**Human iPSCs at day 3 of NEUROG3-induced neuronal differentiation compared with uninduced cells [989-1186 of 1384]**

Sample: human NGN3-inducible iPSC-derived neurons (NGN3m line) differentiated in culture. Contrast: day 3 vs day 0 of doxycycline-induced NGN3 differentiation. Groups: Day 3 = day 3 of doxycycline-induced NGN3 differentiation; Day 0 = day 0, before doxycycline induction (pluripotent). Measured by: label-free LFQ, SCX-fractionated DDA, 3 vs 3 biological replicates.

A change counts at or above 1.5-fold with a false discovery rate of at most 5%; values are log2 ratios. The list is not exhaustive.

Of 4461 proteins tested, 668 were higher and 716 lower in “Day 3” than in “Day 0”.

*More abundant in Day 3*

| gene | log2 fold change | consistent replicates |
| --- | --- | --- |
| ACO2 | +0.8 | 3/3 |
| HNRNPK | +0.8 | 3/3 |
| DECR1 | +0.8 | 3/3 |
| GLS | +0.8 | 3/3 |
| RNF113A | +0.8 | 3/3 |
| LYPLA2 | +0.8 | 3/3 |
| RNASEH2C | +0.8 | 3/3 |
| KIF5C | +0.8 | 3/3 |
| PHF21A | +0.8 | 3/3 |
| SCP2 | +0.8 | 3/3 |
| AQR | +0.8 | 3/3 |
| OGDH | +0.8 | 3/3 |
| ARPC5 | +0.8 | 3/3 |
| SACM1L | +0.8 | 3/3 |
| RRBP1 | +0.8 | 3/3 |
| EIF2B3 | +0.8 | 3/3 |
| TMX1 | +0.8 | 3/3 |
| HSDL1 | +0.8 | 3/3 |
| RECQL | +0.8 | 3/3 |
| FXR2 | +0.8 | 3/3 |
| DYNC1I2 | +0.8 | 3/3 |
| CORO1C | +0.8 | 3/3 |
| HGS | +0.8 | 3/3 |
| MESD | +0.8 | 3/3 |
| PGM3 | +0.8 | 3/3 |
| ATP6V1E1 | +0.8 | 3/3 |
| COPS7B | +0.8 | 3/3 |
| ETFB | +0.8 | 3/3 |
| NCBP2 | +0.8 | 3/3 |
| DICER1 | +0.8 | 3/3 |
| TOR1A | +0.8 | 3/3 |
| TRAPPC3 | +0.8 | 3/3 |
| IMPA1 | +0.8 | 3/3 |
| FTO | +0.8 | 3/3 |
| CRNKL1 | +0.8 | 3/3 |
| SBDS | +0.8 | 3/3 |
| BCR | +0.8 | 3/3 |
| DPP9 | +0.8 | 3/3 |
| SH3GL2 | +0.8 | 3/3 |
| KLC1 | +0.8 | 3/3 |
| HMGB1/HMGB1P1 | +0.8 | 3/3 |
| SLC25A24 | +0.7 | 3/3 |
| MAU2 | +0.7 | 3/3 |
| FAM120B | +0.7 | 3/3 |
| RAB21 | +0.7 | 3/3 |
| BAZ1A | +0.7 | 3/3 |
| LDAH | +0.7 | 3/3 |
| TOLLIP | +0.7 | 3/3 |
| RPRD1B | +0.7 | 3/3 |
| HNRNPA2B1 | +0.7 | 3/3 |
| PTS | +0.7 | 3/3 |
| RNGTT | +0.7 | 3/3 |
| TIMM50 | +0.7 | 3/3 |
| ARF4 | +0.7 | 3/3 |
| KDM1A | +0.7 | 3/3 |
| SCRN1 | +0.7 | 3/3 |
| FMR1 | +0.7 | 3/3 |
| LMNB2 | +0.7 | 3/3 |
| ATP1B1 | +0.7 | 3/3 |
| MGMT | +0.7 | 3/3 |
| ARIH2 | +0.7 | 3/3 |
| ATP6V0D1 | +0.7 | 3/3 |
| VPS16 | +0.7 | 3/3 |
| PPP2R5C | +0.7 | 3/3 |
| LGMN | +0.7 | 3/3 |
| SCFD2 | +0.7 | 3/3 |
| XPC | +0.7 | 3/3 |
| NSF | +0.7 | 3/3 |
| STRN3 | +0.7 | 3/3 |
| VPS36 | +0.7 | 3/3 |
| PGRMC1 | +0.7 | 3/3 |
| CDKN2AIP | +0.7 | 3/3 |
| MED12 | +0.7 | 3/3 |
| ISG15 | +0.7 | 3/3 |
| PPP2R1B | +0.7 | 3/3 |
| LBR | +0.7 | 3/3 |
| SNRPD3 | +0.7 | 3/3 |
| MRPL24 | +0.7 | 3/3 |
| SRSF10 | +0.7 | 3/3 |
| ARIH1 | +0.7 | 3/3 |
| SFPQ | +0.7 | 3/3 |
| DNM2 | +0.7 | 3/3 |
| SDHA | +0.7 | 3/3 |
| INTS2 | +0.7 | 3/3 |
| COPG1 | +0.7 | 3/3 |
| PDIA6 | +0.7 | 3/3 |
| ACADSB | +0.7 | 3/3 |
| CBX1 | +0.7 | 3/3 |
| ELAVL1 | +0.7 | 3/3 |
| FKBP1A | +0.7 | 3/3 |
| SAP30BP | +0.7 | 3/3 |
| ACSS3 | +0.7 | 3/3 |
| FARP1 | +0.7 | 3/3 |
| GMFB | +0.7 | 3/3 |
| ADNP | +0.7 | 3/3 |
| PRKD3 | +0.7 | 3/3 |
| ETFDH | +0.7 | 3/3 |
| DYNLRB1 | +0.7 | 3/3 |
| TCF3 | +0.7 | 3/3 |
| PALLD | +0.7 | 3/3 |

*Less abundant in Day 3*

| gene | log2 fold change | consistent replicates |
| --- | --- | --- |
| CUL4A | -0.8 | 3/3 |
| MIPEP | -0.8 | 3/3 |
| PIP4K2A | -0.8 | 2/2 |
| TTC1 | -0.8 | 3/3 |
| RPL24 | -0.8 | 3/3 |
| PUS7L | -0.8 | 3/3 |
| ARMC6 | -0.8 | 3/3 |
| VANGL2 | -0.8 | 3/3 |
| LRSAM1 | -0.8 | 3/3 |
| LSG1 | -0.8 | 3/3 |
| EMC2 | -0.8 | 3/3 |
| GNL3L | -0.8 | 3/3 |
| KIF20B | -0.8 | 3/3 |
| CDC20 | -0.8 | 3/3 |
| DCTPP1 | -0.8 | 3/3 |
| MRS2 | -0.8 | 3/3 |
| NSUN5 | -0.8 | 3/3 |
| POU2F1 | -0.8 | 3/3 |
| PXDN | -0.8 | 3/3 |
| ZMYM1 | -0.8 | 2/2 |
| CLIC4 | -0.8 | 3/3 |
| FKBP10 | -0.8 | 3/3 |
| GCLM | -0.8 | 3/3 |
| FBXO30 | -0.8 | 2/2 |
| SNRPB2 | -0.8 | 3/3 |
| STX3 | -0.8 | 3/3 |
| PRORP | -0.8 | 3/3 |
| SNX8 | -0.8 | 3/3 |
| AKAP17A | -0.8 | 3/3 |
| LYN | -0.8 | 3/3 |
| RPLP0/RPLP0P6 | -0.8 | 3/3 |
| TLE1 | -0.8 | 3/3 |
| KIF11 | -0.8 | 3/3 |
| FAM193A | -0.8 | 2/2 |
| EEF1D | -0.8 | 3/3 |
| SQLE | -0.8 | 3/3 |
| ELAC2 | -0.8 | 3/3 |
| ASAH1 | -0.8 | 3/3 |
| TNS3 | -0.8 | 2/2 |
| RRP15 | -0.8 | 3/3 |
| STX4 | -0.8 | 2/2 |
| ERAL1 | -0.8 | 3/3 |
| ACACA | -0.8 | 3/3 |
| UTP15 | -0.8 | 3/3 |
| SH3BGRL2 | -0.8 | 3/3 |
| MTHFD1L | -0.8 | 3/3 |
| UGP2 | -0.8 | 3/3 |
| EFL1 | -0.8 | 3/3 |
| ANXA11 | -0.8 | 3/3 |
| UTP18 | -0.8 | 3/3 |
| PAPOLG | -0.8 | 3/3 |
| MBTD1 | -0.8 | 2/2 |
| ARFGAP1 | -0.8 | 3/3 |
| GALNT2 | -0.8 | 3/3 |
| G3BP1 | -0.8 | 3/3 |
| MGA | -0.8 | 3/3 |
| HM13 | -0.7 | 3/3 |
| CDC37 | -0.7 | 3/3 |
| CHEK2 | -0.7 | 3/3 |
| OSBPL1A | -0.7 | 2/2 |
| AMPD2 | -0.7 | 3/3 |
| DDX6 | -0.7 | 3/3 |
| CKMT1A | -0.7 | 3/3 |
| TRIP12 | -0.7 | 3/3 |
| ZNF687 | -0.7 | 3/3 |
| PPP1R12A | -0.7 | 3/3 |
| FAM3C | -0.7 | 3/3 |
| DAPK3 | -0.7 | 3/3 |
| LZTFL1 | -0.7 | 3/3 |
| CARS1 | -0.7 | 3/3 |
| TSPYL1 | -0.7 | 3/3 |
| ATAD3A | -0.7 | 3/3 |
| ACBD6 | -0.7 | 3/3 |
| KDM5B | -0.7 | 3/3 |
| NIFK | -0.7 | 3/3 |
| EXOSC3 | -0.7 | 3/3 |
| PWP1 | -0.7 | 3/3 |
| ARHGAP12 | -0.7 | 2/2 |
| RSL1D1 | -0.7 | 3/3 |
| CWC27 | -0.7 | 3/3 |
| TARBP2 | -0.7 | 3/3 |
| RRP1 | -0.7 | 3/3 |
| RNASET2 | -0.7 | 2/2 |
| SH3GL1 | -0.7 | 3/3 |
| UTP14A | -0.7 | 3/3 |
| CBR1 | -0.7 | 3/3 |
| SMS | -0.7 | 3/3 |
| GNPNAT1 | -0.7 | 3/3 |
| MTMR12 | -0.7 | 2/2 |
| RAB9A | -0.7 | 3/3 |
| SETD3 | -0.7 | 3/3 |
| GSTCD | -0.7 | 2/2 |
| CENPE | -0.7 | 3/3 |
| DNAAF2 | -0.7 | 2/2 |
| THADA | -0.7 | 2/2 |
| SH3BP4 | -0.7 | 3/3 |
| SEMA4C | -0.7 | 3/3 |
| PDAP1 | -0.7 | 3/3 |